# HINT1 Adenosine 5'-monophosphoramidase HINT1 in Oryctolagus cuniculus

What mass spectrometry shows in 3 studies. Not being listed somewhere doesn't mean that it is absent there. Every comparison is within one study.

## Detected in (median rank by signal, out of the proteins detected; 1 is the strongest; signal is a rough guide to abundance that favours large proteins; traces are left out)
- adipose-derived mesenchymal stem cells [no. 740 of 1800 (1 study)]
- heart left ventricle [no. 1500 of 4300 (1 study)]

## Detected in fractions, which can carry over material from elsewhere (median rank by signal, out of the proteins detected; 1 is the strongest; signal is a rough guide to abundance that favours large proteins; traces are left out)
- brain, extracellular vesicles [no. 410 of 1600 (1 study)]